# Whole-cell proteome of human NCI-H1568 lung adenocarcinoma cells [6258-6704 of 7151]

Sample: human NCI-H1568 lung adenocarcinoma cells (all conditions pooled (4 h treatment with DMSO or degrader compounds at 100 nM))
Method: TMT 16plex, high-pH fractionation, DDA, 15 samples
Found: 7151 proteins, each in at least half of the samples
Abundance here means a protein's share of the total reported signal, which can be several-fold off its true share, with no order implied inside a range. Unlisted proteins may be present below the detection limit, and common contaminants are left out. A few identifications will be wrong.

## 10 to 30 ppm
ABCC3, ATP-binding cassette sub-family C member 3 [O15438]
ABRAXAS1, BRCA1-A complex subunit Abraxas 1 [Q6UWZ7]
ACTR6, Actin-related protein 6 [Q9GZN1]
ADAMTS1, A disintegrin and metalloproteinase with thrombospondin motifs 1 [Q9UHI8]
AGAP1, Arf-GAP with GTPase, ANK repeat and PH domain-containing protein 1 [Q9UPQ3]
AGFG2, Arf-GAP domain and FG repeat-containing protein 2 [O95081]
AGTPBP1, Cytosolic carboxypeptidase 1 [Q9UPW5]
AIRIM, AFG2-interacting ribosome maturation factor [Q9NX04]
ALAS1, 5-aminolevulinate synthase, non-specific, mitochondrial [P13196]
AMDHD2, N-acetylglucosamine-6-phosphate deacetylase [Q9Y303]
ANKRD16, Ankyrin repeat domain-containing protein 16 [Q6P6B7]
ANKRD22, Ankyrin repeat domain-containing protein 22 [Q5VYY1]
AP1AR, AP-1 complex-associated regulatory protein [Q63HQ0]
AP1S3, AP-1 complex subunit sigma-3 [Q96PC3]
APBA3, Amyloid-beta A4 precursor protein-binding family A member 3 [O96018]
APC, Adenomatous polyposis coli protein [P25054]
ARL14EP, ARL14 effector protein [Q8N8R7]
ASB6, Ankyrin repeat and SOCS box protein 6 [Q9NWX5]
ATAD5, ATPase family AAA domain-containing protein 5 [Q96QE3]
AXIN1, Axin-1 [O15169]
BAD, Bcl2-associated agonist of cell death [Q92934]
BBS1, BBSome complex member BBS1 [Q8NFJ9]
BCKDK, Branched-chain alpha-ketoacid dehydrogenase kinase [O14874]
BCL3, B-cell lymphoma 3 protein [P20749]
BLOC1S5, Biogenesis of lysosome-related organelles complex 1 subunit 5 [Q8TDH9]
BORCS7, BLOC-1-related complex subunit 7 [Q96B45]
BRWD3, Bromodomain and WD repeat-containing protein 3 [Q6RI45]
C18orf32, UPF0729 protein C18orf32 [Q8TCD1]
C1QTNF6, Complement C1q tumor necrosis factor-related protein 6 [Q9BXI9]
C3orf38, Uncharacterized protein C3orf38 [Q5JPI3]
C4orf33, UPF0462 protein C4orf33 [Q8N1A6]
CARS [E9PLP0]
CAV2, Caveolin-2 [P51636]
CCDC174, Coiled-coil domain-containing protein 174 [Q6PII3]
CD320, CD320 antigen [Q9NPF0]
CDC26, Anaphase-promoting complex subunit CDC26 [Q8NHZ8]
CDC42EP3, Cdc42 effector protein 3 [Q9UKI2]
CDC42SE1, CDC42 small effector protein 1 [Q9NRR8]
CDC7, Cell division cycle 7-related protein kinase [O00311]
CDCA4, Cell division cycle-associated protein 4 [Q9BXL8]
CDK2AP1/CDK2AP2, Cyclin-dependent kinase 2-associated protein 1 [O14519]
CEP131, Centrosomal protein of 131 kDa [Q9UPN4]
CEP152, Centrosomal protein of 152 kDa [O94986]
CEP55, Centrosomal protein of 55 kDa [Q53EZ4]
CEP95, Centrosomal protein of 95 kDa [Q96GE4]
CHKB, Choline/ethanolamine kinase [Q9Y259]
CHPF, Chondroitin sulfate synthase 2 [Q8IZ52]
CLN6, Ceroid-lipofuscinosis neuronal protein 6 [Q9NWW5]
CLSTN1, Calsyntenin-1 [O94985]
COX7C, Cytochrome c oxidase subunit 7C, mitochondrial [P15954]
CPLX1, Complexin-1 [O14810]
CRPPA, D-ribitol-5-phosphate cytidylyltransferase [A4D126]
CRTC3, CREB-regulated transcription coactivator 3 [Q6UUV7]
CRYBG3, Very large A-kinase anchor protein [Q68DQ2]
CTU1, Cytoplasmic tRNA 2-thiolation protein 1 [Q7Z7A3]
DENND6A, Protein DENND6A [Q8IWF6]
DERL1, Derlin-1 [Q9BUN8]
DESI1, Desumoylating isopeptidase 1 [Q6ICB0]
DNAH5, Dynein axonemal heavy chain 5 [Q8TE73]
DVL1/DVL1P1, Segment polarity protein dishevelled homolog DVL-1 [O14640]
DYNLT1, Dynein light chain Tctex-type 1 [P63172]
ELOVL1, Very long chain fatty acid elongase 1 [Q9BW60]
EPB41L3, Band 4.1-like protein 3 [Q9Y2J2]
EPN3, Epsin-3 [Q9H201]
ERRFI1, ERBB receptor feedback inhibitor 1 [Q9UJM3]
ETV6, Transcription factor ETV6 [P41212]
EXO1, Exonuclease 1 [Q9UQ84]
EXTL2, Exostosin-like 2 [Q9UBQ6]
FADD, FAS-associated death domain protein [Q13158]
FAM193A, Protein FAM193A [P78312]
FAM3A, Protein FAM3A [P98173]
FARP2, FERM, ARHGEF and pleckstrin domain-containing protein 2 [O94887]
FASTKD1, FAST kinase domain-containing protein 1, mitochondrial [Q53R41]
FCHSD1, F-BAR and double SH3 domains protein 1 [Q86WN1]
FMNL1, Formin-like protein 1 [O95466]
FOXF2, Forkhead box protein F2 [Q12947]
FRMD4B, FERM domain-containing protein 4B [Q9Y2L6]
FZD1, Frizzled-1 [Q9UP38]
FZR1, Fizzy-related protein homolog [Q9UM11]
GCDH, Glutaryl-CoA dehydrogenase, mitochondrial [Q92947]
GNAI1, Guanine nucleotide-binding protein G(i) subunit alpha-1 [P63096]
GPRIN1, G protein-regulated inducer of neurite outgrowth 1 [Q7Z2K8]
GPS2, G protein pathway suppressor 2 [Q13227]
GPT2, Alanine aminotransferase 2 [Q8TD30]
GSTM5/GSTM1, Glutathione S-transferase Mu 5 [P46439]
GTPBP2, GTP-binding protein 2 [Q9BX10]
HAUS2, HAUS augmin-like complex subunit 2 [Q9NVX0]
HAUS8, HAUS augmin-like complex subunit 8 [Q9BT25]
HENMT1, Small RNA 2'-O-methyltransferase [Q5T8I9]
HERPUD1, Homocysteine-responsive endoplasmic reticulum-resident ubiquitin-like domain member 1 protein [Q15011]
HGSNAT, Heparan-alpha-glucosaminide N-acetyltransferase [Q68CP4]
HLA-E, HLA class I histocompatibility antigen, alpha chain E [P13747]
HRAS, GTPase HRas [P01112]
ICE2, Little elongation complex subunit 2 [Q659A1]
ING3, Inhibitor of growth protein 3 [Q9NXR8]
INPP5B, Type II inositol 1,4,5-trisphosphate 5-phosphatase [P32019]
IRX2, Iroquois-class homeodomain protein IRX-2 [Q9BZI1]
JMJD4, 2-oxoglutarate and iron-dependent oxygenase JMJD4 [Q9H9V9]
JUND, Transcription factor JunD [P17535]
KAT2A, Histone acetyltransferase KAT2A [Q92830]
KAT5, Histone acetyltransferase KAT5 [Q92993]
KIAA0513, Uncharacterized protein KIAA0513 [O60268]
KLF16, Krueppel-like factor 16 [Q9BXK1]
KLHL42, Kelch-like protein 42 [Q9P2K6]
LAGE3, EKC/KEOPS complex subunit LAGE3 [Q14657]
LATS2, Serine/threonine-protein kinase LATS2 [Q9NRM7]
LMBRD1, Lysosomal cobalamin transport escort protein LMBD1 [Q9NUN5]
LMBRD2, G-protein coupled receptor-associated protein LMBRD2 [Q68DH5]
LTBR, Tumor necrosis factor receptor superfamily member 3 [P36941]
LYRM2, LYR motif-containing protein 2 [Q9NU23]
LYRM7, Complex III assembly factor LYRM7 [Q5U5X0]
MAB21L4, Protein mab-21-like 4 [Q08AI8]
MED11, Mediator of RNA polymerase II transcription subunit 11 [Q9P086]
MGAT5/CCDC126, Alpha-1,6-mannosylglycoprotein 6-beta-N-acetylglucosaminyltransferase A [Q09328]
MITD1, MIT domain-containing protein 1 [Q8WV92]
MLLT11, Protein AF1q [Q13015]
MOB3B, MOB kinase activator 3B [Q86TA1]
MRPL55, Large ribosomal subunit protein mL55 [Q7Z7F7]
MRPS24, Small ribosomal subunit protein uS3m [Q96EL2]
MRTFA, Myocardin-related transcription factor A [Q969V6]
MT-ND4, NADH-ubiquinone oxidoreductase chain 4 [P03905]
MTERF3, Transcription termination factor 3, mitochondrial [Q96E29]
MTIF3, Translation initiation factor IF-3, mitochondrial [Q9H2K0]
N4BP3, NEDD4-binding protein 3 [O15049]
NABP2, SOSS complex subunit B1 [Q9BQ15]
NAGLU, Alpha-N-acetylglucosaminidase [P54802]
NCBP2AS2, Protein NCBP2AS2 [Q69YL0]
NDUFAF7, Protein arginine methyltransferase NDUFAF7, mitochondrial [Q7L592]
NKIRAS1, NF-kappa-B inhibitor-interacting Ras-like protein 1 [Q9NYS0]
NLRX1, NLR family member X1 [Q86UT6]
NME4, Nucleoside diphosphate kinase, mitochondrial [O00746]
NMRAL1, NmrA-like family domain-containing protein 1 [Q9HBL8]
NR1H2/NR1H3, Oxysterols receptor LXR-beta [P55055]
NTAQ1, Protein N-terminal glutamine amidohydrolase [Q96HA8]
OGFRL1, Opioid growth factor receptor-like protein 1 [Q5TC84]
OSBPL6, Oxysterol-binding protein-related protein 6 [Q9BZF3]
PAM, Peptidyl-glycine alpha-amidating monooxygenase [P19021]
PANK3, Pantothenate kinase 3 [Q9H999]
PCCA, Propionyl-CoA carboxylase alpha chain, mitochondrial [P05165]
PCGF6, Polycomb group RING finger protein 6 [Q9BYE7]
PDCD7, Programmed cell death protein 7 [Q8N8D1]
PET100, Protein PET100 homolog, mitochondrial [P0DJ07]
PGK2, Phosphoglycerate kinase 2 [P07205]
PHF20, PHD finger protein 20 [Q9BVI0]
PHYHD1, Phytanoyl-CoA dioxygenase domain-containing protein 1 [Q5SRE7]
PHYHIPL, Phytanoyl-CoA hydroxylase-interacting protein-like [Q96FC7]
PI4K2B, Phosphatidylinositol 4-kinase type 2-beta [Q8TCG2]
PIBF1, Progesterone-induced-blocking factor 1 [Q8WXW3]
PIGQ, Phosphatidylinositol N-acetylglucosaminyltransferase subunit Q [Q9BRB3]
PLXNA3, Plexin-A3 [P51805]
PMS1, PMS1 protein homolog 1 [P54277]
POGK, Pogo transposable element with KRAB domain [Q9P215]
POLD4, DNA polymerase delta subunit 4 [Q9HCU8]
POLR2M, DNA-directed RNA polymerase II subunit GRINL1A [P0CAP2]
PRKAG2, 5'-AMP-activated protein kinase subunit gamma-2 [Q9UGJ0]
PRKAR2B, cAMP-dependent protein kinase type II-beta regulatory subunit [P31323]
PTBP2, Polypyrimidine tract-binding protein 2 [Q9UKA9]
PTOV1, Prostate tumor-overexpressed gene 1 protein [Q86YD1]
PWWP4, Putative PWWP domain-containing DNA repair factor 4 [A0A494C071]
PXK, PX domain-containing protein kinase-like protein [Q7Z7A4]
R3HDM1, R3H domain-containing protein 1 [Q15032]
RAB33B, Ras-related protein Rab-33B [Q9H082]
RAB36, Ras-related protein Rab-36 [O95755]
RAB4B, Ras-related protein Rab-4B [P61018]
RALGAPA2, Ral GTPase-activating protein subunit alpha-2 [Q2PPJ7]
RBP7, Retinoid-binding protein 7 [Q96R05]
RBSN, Rabenosyn-5 [Q9H1K0]
RDH10, Retinol dehydrogenase 10 [Q8IZV5]
RGL3, Ral guanine nucleotide dissociation stimulator-like 3 [Q3MIN7]
RGS19, Regulator of G-protein signaling 19 [P49795]
RHOBTB3, Rho-related BTB domain-containing protein 3 [O94955]
RNASEL, 2-5A-dependent ribonuclease [Q05823]
RNF13, E3 ubiquitin-protein ligase RNF13 [O43567]
RPL26L1, Ribosomal protein uL24-like [Q9UNX3]
RPL36AL, Ribosomal protein eL42-like [Q969Q0]
RTN3, Reticulon [B7Z4M1]
RXRB, Retinoic acid receptor RXR-beta [P28702]
SACS, Sacsin [Q9NZJ4]
SCEL, Sciellin [O95171]
SCRN3, Secernin-3 [Q0VDG4]
SCYL3, Protein-associating with the carboxyl-terminal domain of ezrin [Q8IZE3]
SDHC, Succinate dehydrogenase cytochrome b560 subunit, mitochondrial [Q99643]
SEC14L1, SEC14-like protein 1 [Q92503]
SEC61A2, Protein transport protein Sec61 subunit alpha isoform 2 [Q9H9S3]
SEPTIN5, Septin-5 [Q99719]
SGK3, Serine/threonine-protein kinase Sgk3 [Q96BR1]
SH3BGRL2, SH3 domain-binding glutamic acid-rich-like protein 2 [Q9UJC5]
SIK3, Serine/threonine-protein kinase SIK3 [Q9Y2K2]
SLC29A1, Equilibrative nucleoside transporter 1 [Q99808]
SLC39A11, Solute carrier family 39 member 11 [J3QS49]
SLC52A2, Solute carrier family 52, riboflavin transporter, member 2 [Q9HAB3]
SLC6A17, Sodium-dependent neutral amino acid transporter SLC6A17 [Q9H1V8]
SLCO2A1, Solute carrier organic anion transporter family member 2A1 [Q92959]
SMIM15, Small integral membrane protein 15 [Q7Z3B0]
SMIM20, Small integral membrane protein 20 [Q8N5G0]
SMTN, Smoothelin [P53814]
SMYD3, Histone-lysine N-methyltransferase SMYD3 [Q9H7B4]
SNRNP35, U11/U12 small nuclear ribonucleoprotein 35 kDa protein [Q16560]
SNRNP48, U11/U12 small nuclear ribonucleoprotein 48 kDa protein [Q6IEG0]
SNX21, Sorting nexin-21 [Q969T3]
SRF, Serum response factor [P11831]
STK11IP, Serine/threonine-protein kinase 11-interacting protein [Q8N1F8]
SUMO4, Small ubiquitin-related modifier 4 [Q6EEV6]
SUOX, Sulfite oxidase, mitochondrial [P51687]
SVIP, Small VCP/p97-interacting protein [Q8NHG7]
TAF9, Transcription initiation factor TFIID subunit 9 [Q16594]
TAOK2, Serine/threonine-protein kinase TAO2 [Q9UL54]
TCEAL8, Transcription elongation factor A protein-like 8 [Q8IYN2]
TCEANC2, Transcription elongation factor A N-terminal and central domain-containing protein 2 [Q96MN5]
TCF12, Transcription factor 12 [Q99081]
TCHP, Trichoplein keratin filament-binding protein [Q9BT92]
TECPR2, Tectonin beta-propeller repeat-containing protein 2 [O15040]
TEX30, Testis-expressed protein 30 [Q5JUR7]
TFAP2D, Transcription factor AP-2-delta [Q7Z6R9]
TFB1M, Dimethyladenosine transferase 1, mitochondrial [Q8WVM0]
THSD4, Thrombospondin type-1 domain-containing protein 4 [Q6ZMP0]
TIMM21, Mitochondrial import inner membrane translocase subunit Tim21 [Q9BVV7]
TIMM22, Mitochondrial import inner membrane translocase subunit Tim22 [Q9Y584]
TIMM8A, Mitochondrial import inner membrane translocase subunit Tim8 A [O60220]
TIMP2, Metalloproteinase inhibitor 2 [P16035]
TK2, Thymidine kinase 2, mitochondrial [O00142]
TMEM161A, Transmembrane protein 161A [Q9NX61]
TMEM167A, Protein kish-A [Q8TBQ9]
TOGARAM1, TOG array regulator of axonemal microtubules protein 1 [Q9Y4F4]
TOR2A, Prosalusin [Q8N2E6]
TP73, Tumor protein p73 [O15350]
TPRN, Taperin [Q4KMQ1]
TPST2, Protein-tyrosine sulfotransferase 2 [O60704]
TRAM2, Translocating chain-associated membrane protein 2 [Q15035]
TRIM27, Zinc finger protein RFP [P14373]
TRIM3, Tripartite motif-containing protein 3 [O75382]
TRPC6, Short transient receptor potential channel 6 [Q9Y210]
TSEN2, tRNA-splicing endonuclease subunit Sen2 [Q8NCE0]
TTC14, Tetratricopeptide repeat protein 14 [Q96N46]
TTC33, Tetratricopeptide repeat protein 33 [Q6PID6]
TTLL4, Tubulin monoglutamylase TTLL4 [Q14679]
TYW5, tRNA wybutosine-synthesizing protein 5 [A2RUC4]
ULBP2/RAET1L/RAET1G, UL16-binding protein 2 [Q9BZM5]
UNC93B1, Protein unc-93 homolog B1 [Q9H1C4]
UPRT, Uracil phosphoribosyltransferase homolog [Q96BW1]
USF1, Upstream stimulatory factor 1 [P22415]
USP25, Ubiquitin carboxyl-terminal hydrolase 25 [Q9UHP3]
VGLL4, Transcription cofactor vestigial-like protein 4 [Q14135]
VTCN1, V-set domain-containing T-cell activation inhibitor 1 [Q7Z7D3]
VTI1A, Vesicle transport through interaction with t-SNAREs homolog 1A [Q96AJ9]
WDR7, WD repeat-containing protein 7 [Q9Y4E6]
WDR81, WD repeat-containing protein 81 [Q562E7]
WHR1, Winged helix repair factor 1 [P49842]
ZBTB7B, Zinc finger and BTB domain-containing protein 7B [O15156]
ZBTB8OS, Protein archease [Q8IWT0]
ZDBF2, DBF4-type zinc finger-containing protein 2 [Q9HCK1]
ZFYVE21, Zinc finger FYVE domain-containing protein 21 [Q9BQ24]
ZFYVE26, Zinc finger FYVE domain-containing protein 26 [Q68DK2]
ZNF131, Zinc finger protein 131 [P52739]
ZNF22, Zinc finger protein 22 [P17026]

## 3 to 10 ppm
ABL2, Tyrosine-protein kinase ABL2 [P42684]
ABLIM3/ABLIM2, Actin-binding LIM protein 3 [O94929]
ACAD10, Acyl-CoA dehydrogenase family member 10 [Q6JQN1]
AGAP3, Arf-GAP with GTPase, ANK repeat and PH domain-containing protein 3 [Q96P47]
ALG8, Dolichyl pyrophosphate Glc1Man9GlcNAc2 alpha-1,3-glucosyltransferase [Q9BVK2]
ALKBH4, Alpha-ketoglutarate-dependent dioxygenase alkB homolog 4 [Q9NXW9]
ALKBH6, Probable RNA/DNA demethylase ALKBH6 [Q3KRA9]
AMACR, Alpha-methylacyl-CoA racemase [Q9UHK6]
ANKRD11, Ankyrin repeat domain-containing protein 11 [Q6UB99]
ANKRD54, Ankyrin repeat domain-containing protein 54 [Q6NXT1]
ANO1, Anoctamin-1 [Q5XXA6]
APBB2, Amyloid beta precursor protein binding family B member 2 [Q92870]
ASDURF, ASNSD1 upstream open reading frame protein [L0R819]
ATPAF2, ATP synthase mitochondrial F1 complex assembly factor 2 [Q8N5M1]
ATXN7L3B, Ataxin-7-like protein 3B [Q96GX2]
AXL, Tyrosine-protein kinase receptor UFO [P30530]
BHLHE40/BHLHE41, Class E basic helix-loop-helix protein 40 [O14503]
BIN1, Myc box-dependent-interacting protein 1 [O00499]
BRD9, Bromodomain-containing protein 9 [Q9H8M2]
BRF2, Transcription factor IIIB 50 kDa subunit [Q9HAW0]
BRI3, Membrane protein BRI3 [O95415]
BRIP1, Fanconi anemia group J protein [Q9BX63]
C1QTNF3, Complement C1q tumor necrosis factor-related protein 3 [Q9BXJ4]
C2orf72, Uncharacterized protein C2orf72 [A6NCS6]
CARD10, Caspase recruitment domain-containing protein 10 [Q9BWT7]
CAVIN2, Caveolae-associated protein 2 [O95810]
CBX4, E3 SUMO-protein ligase CBX4 [O00257]
CCDC102A, Coiled-coil domain-containing protein 102A [Q96A19]
CCDC32, Coiled-coil domain-containing protein 32 [Q9BV29]
CD99, CD99 antigen [P14209]
CDK16, Cyclin-dependent kinase 16 [Q00536]
CDR2, Cerebellar degeneration-related protein 2 [Q01850]
CENPL, Centromere protein L [Q8N0S6]
CEP44, Centrosomal protein of 44 kDa [Q9C0F1]
CIC, Protein capicua homolog [Q96RK0]
CMC2, COX assembly mitochondrial protein 2 homolog [Q9NRP2]
CNST, Consortin [Q6PJW8]
COL1A2, Collagen alpha-2(I) chain [P08123]
CRYL1, Lambda-crystallin homolog [Q9Y2S2]
CSGALNACT1, Chondroitin sulfate N-acetylgalactosaminyltransferase 1 [Q8TDX6]
CUEDC2, CUE domain-containing protein 2 [Q9H467]
CYB5R2, NADH-cytochrome b5 reductase 2 [Q6BCY4]
DNA2, DNA replication ATP-dependent helicase/nuclease DNA2 [P51530]
DOCK2, Dedicator of cytokinesis protein 2 [Q92608]
DTWD1, tRNA-uridine aminocarboxypropyltransferase 1 [Q8N5C7]
DUSP6, Dual specificity protein phosphatase 6 [Q16828]
EBAG9, Receptor-binding cancer antigen expressed on SiSo cells [O00559]
ECSIT, Evolutionarily conserved signaling intermediate in Toll pathway, mitochondrial [Q9BQ95]
ECT2, Protein ECT2 [Q9H8V3]
EIF4EBP1, Eukaryotic translation initiation factor 4E-binding protein 1 [Q13541]
ELF3, ETS-related transcription factor Elf-3 [P78545]
EMC6, ER membrane protein complex subunit 6 [Q9BV81]
EPB41L4B, Band 4.1-like protein 4B [Q9H329]
EPG5, Ectopic P granules protein 5 homolog [Q9HCE0]
EXOG, Nuclease EXOG, mitochondrial [Q9Y2C4]
FBXO2, F-box only protein 2 [Q9UK22]
FBXO28, F-box only protein 28 [Q9NVF7]
FBXW9, F-box/WD repeat-containing protein 9 [Q5XUX1]
FERMT3, Fermitin family homolog 3 [Q86UX7]
FERRY3, Ferry endosomal RAB5 effector complex subunit 3 [Q9NQ89]
FEZ2, Fasciculation and elongation protein zeta-2 [Q9UHY8]
FLCN, Folliculin [Q8NFG4]
GGACT, Gamma-glutamylaminecyclotransferase [Q9BVM4]
GPCPD1, Glycerophosphocholine phosphodiesterase GPCPD1 [Q9NPB8]
GPR37, Prosaposin receptor GPR37 [O15354]
GSKIP, GSK3B-interacting protein [Q9P0R6]
GTF3C6, General transcription factor 3C polypeptide 6 [Q969F1]
HDAC7, Histone deacetylase 7 [Q8WUI4]
HLA-B, HLA class I histocompatibility antigen, B alpha chain [P01889]
HSCB, Iron-sulfur cluster co-chaperone protein HscB [Q8IWL3]
HSPG2, Basement membrane-specific heparan sulfate proteoglycan core protein [P98160]
IFI30, Gamma-interferon-inducible lysosomal thiol reductase [P13284]
IMPDH1, Inosine-5'-monophosphate dehydrogenase 1 [P20839]
IRAK2, Interleukin-1 receptor-associated kinase-like 2 [O43187]
ISCA2, Iron-sulfur cluster assembly 2 homolog, mitochondrial [Q86U28]
ITFG2, KICSTOR complex protein ITFG2 [Q969R8]
KALRN, Kalirin [O60229]
KCMF1, E3 ubiquitin-protein ligase KCMF1 [Q9P0J7]
KCNK1, Potassium channel subfamily K member 1 [O00180]
KDM5B, Lysine-specific demethylase 5B [Q9UGL1]
KIAA1191, Putative monooxygenase p33MONOX [Q96A73]
KIF1A, Kinesin-like protein KIF1A [Q12756]
KLHL26, Kelch-like protein 26 [Q53HC5]
KNSTRN, Small kinetochore-associated protein [Q9Y448]
LDAF1, Lipid droplet assembly factor 1 [Q96B96]
LRRC8B, Volume-regulated anion channel subunit LRRC8B [Q6P9F7]
LZTS2, Leucine zipper putative tumor suppressor 2 [Q9BRK4]
MACO1, Macoilin [Q8N5G2]
MAD2L2, Mitotic spindle assembly checkpoint protein MAD2B [Q9UI95]
MAP3K8, Mitogen-activated protein kinase kinase kinase 8 [P41279]
MARCHF5, E3 ubiquitin-protein ligase MARCHF5 [Q9NX47]
MBTPS1, Membrane-bound transcription factor site-1 protease [Q14703]
MFSD5, Molybdate-anion transporter [Q6N075]
MIGA1, Mitoguardin 1 [Q8NAN2]
MLX, Max-like protein X [Q9UH92]
MMP15, Matrix metalloproteinase-15 [P51511]
MRM1, rRNA methyltransferase 1, mitochondrial [Q6IN84]
MRPL14, Large ribosomal subunit protein uL14m [Q6P1L8]
MRPS21, Small ribosomal subunit protein bS21m [P82921]
MT1F, Metallothionein-1F [P04733]
MTHFSD, Methenyltetrahydrofolate synthase domain-containing protein [Q2M296]
MTMR10, Myotubularin-related protein 10 [Q9NXD2]
MYBL2, Myb-related protein B [P10244]
NCAPH2, Condensin-2 complex subunit H2 [Q6IBW4]
NEK3, Serine/threonine-protein kinase Nek3 [P51956]
NISCH, Nischarin [Q9Y2I1]
NKAPD1, Uncharacterized protein NKAPD1 [Q6ZUT1]
NMRK1, Nicotinamide riboside kinase 1 [Q9NWW6]
NMT2, Glycylpeptide N-tetradecanoyltransferase 2 [O60551]
NR4A1, Nuclear receptor subfamily 4immunitygroup A member 1 [P22736]
NTHL1, Endonuclease III-like protein 1 [P78549]
OTUD1, OTU domain-containing protein 1 [Q5VV17]
PEDS1, Plasmanylethanolamine desaturase 1 [A5PLL7]
PHYKPL, 5-phosphohydroxy-L-lysine phospho-lyase [Q8IUZ5]
PIAS4, E3 SUMO-protein ligase PIAS4 [Q8N2W9]
POLG, DNA polymerase subunit gamma-1 [P54098]
POLG2, DNA polymerase subunit gamma-2 [Q9UHN1]
POLR1H, DNA-directed RNA polymerase I subunit RPA12 [Q9P1U0]
POMGNT2, Protein O-linked-mannose beta-1,4-N-acetylglucosaminyltransferase 2 [Q8NAT1]
POP5, Ribonuclease P/MRP protein subunit POP5 [Q969H6]
POP7, Ribonuclease P protein subunit p20 [O75817]
PRPF40B, Pre-mRNA-processing factor 40 homolog B [Q6NWY9]
PRSS22, Brain-specific serine protease 4 [Q9GZN4]
PTAR1, Protein prenyltransferase alpha subunit repeat-containing protein 1 [Q7Z6K3]
PTPN21, Tyrosine-protein phosphatase non-receptor type 21 [Q16825]
RBM24/RBM38, RNA-binding protein 24 [Q9BX46]
REEP6, Receptor expression-enhancing protein 6 [Q96HR9]
REST, RE1-silencing transcription factor [Q13127]
RHBDF2, Inactive rhomboid protein 2 [Q6PJF5]
RNF10, E3 ubiquitin-protein ligase RNF10 [Q8N5U6]
RNF185, E3 ubiquitin-protein ligase RNF185 [Q96GF1]
RPP25, Ribonuclease P protein subunit p25 [Q9BUL9]
RPUSD4, Pseudouridylate synthase RPUSD4, mitochondrial [Q96CM3]
SC5D, Lathosterol oxidase [O75845]
SEC22A, Vesicle-trafficking protein SEC22a [Q96IW7]
SECISBP2, Selenocysteine insertion sequence-binding protein 2 [Q96T21]
SECISBP2L, Selenocysteine insertion sequence-binding protein 2-like [Q93073]
SGSM3, Small G protein signaling modulator 3 [Q96HU1]
SH2B1, SH2B adapter protein 1 [Q9NRF2]
SIKE1, Suppressor of IKBKE 1 [Q9BRV8]
SKA3, Spindle and kinetochore-associated protein 3 [Q8IX90]
SLC16A4, Monocarboxylate transporter 5 [O15374]
SLC38A7, Sodium-coupled neutral amino acid transporter 7 [Q9NVC3]
SLC41A3, Solute carrier family 41 member 3 [Q96GZ6]
SLITRK6, SLIT and NTRK-like protein 6 [Q9H5Y7]
SNAP47, Synaptosomal-associated protein 47 [Q5SQN1]
SNX11, Sorting nexin-11 [Q9Y5W9]
SPDL1, Protein Spindly [Q96EA4]
STK17B, Serine/threonine-protein kinase 17B [O94768]
STK35/PDIK1L, Serine/threonine-protein kinase 35 [Q8TDR2]
SYNE1, Nesprin-1 [Q8NF91]
SYNE4, Nesprin-4 [Q8N205]
TAMM41, Phosphatidate cytidylyltransferase, mitochondrial [Q96BW9]
TBC1D1, TBC1 domain family member 1 [Q86TI0]
TEDC1, Tubulin epsilon and delta complex protein 1 [Q86SX3]
TEPSIN, AP-4 complex accessory subunit Tepsin [Q96N21]
TFPI, Tissue factor pathway inhibitor [P10646]
TMEM101, Transmembrane protein 101 [Q96IK0]
TMEM135, Transmembrane protein 135 [Q86UB9]
TMEM160, Transmembrane protein 160 [Q9NX00]
TMEM238, Transmembrane protein 238 [C9JI98]
TMEM267, Transmembrane protein 267 [Q0VDI3]
TMEM30B, Cell cycle control protein 50B [Q3MIR4]
TNFRSF1A, Tumor necrosis factor receptor superfamily member 1A [P19438]
TOMM20, Mitochondrial import receptor subunit TOM20 homolog [Q15388]
TRAPPC13, Trafficking protein particle complex subunit 13 [A5PLN9]
TRDMT1, tRNA (cytosine(38)-C(5))-methyltransferase [O14717]
TRMT44, Probable tRNA (uracil-O(2)-)-methyltransferase [Q8IYL2]
TSPAN3, Tetraspanin-3 [O60637]
TSR3, 18S rRNA aminocarboxypropyltransferase [Q9UJK0]
TTC19, Tetratricopeptide repeat protein 19, mitochondrial [Q6DKK2]
TTC21B, Tetratricopeptide repeat protein 21B [Q7Z4L5]
UBE2J2, Ubiquitin-conjugating enzyme E2 J2 [Q8N2K1]
UBTD1, Ubiquitin domain-containing protein 1 [Q9HAC8]
UNC13B, Protein unc-13 homolog B [O14795]
USP20, Ubiquitin carboxyl-terminal hydrolase 20 [Q9Y2K6]
USP30, Ubiquitin carboxyl-terminal hydrolase 30 [Q70CQ3]
VPS37C, Vacuolar protein sorting-associated protein 37C [A5D8V6]
VSNL1/HPCAL4, Visinin-like protein 1 [P62760]
WDR54, WD repeat-containing protein 54 [Q9H977]
WRN, Bifunctional 3'-5' exonuclease/ATP-dependent helicase WRN [Q14191]
YIPF1, Protein YIPF1 [Q9Y548]
YIPF5, Protein YIPF5 [Q969M3]
YPEL5, Protein yippee-like 5 [P62699]
ZBTB7A, Zinc finger and BTB domain-containing protein 7A [O95365]
ZCCHC4, rRNA N(6)-adenosine-methyltransferase ZCCHC4 [Q9H5U6]
ZDHHC3, Palmitoyltransferase ZDHHC3 [Q9NYG2]
ZER1, Protein zer-1 homolog [Q7Z7L7]
ZHX2, Zinc fingers and homeoboxes protein 2 [Q9Y6X8]
ZMYND11, Zinc finger MYND domain-containing protein 11 [Q15326]
ZNHIT1, Zinc finger HIT domain-containing protein 1 [O43257]
ZZZ3, ZZ-type zinc finger-containing protein 3 [Q8IYH5]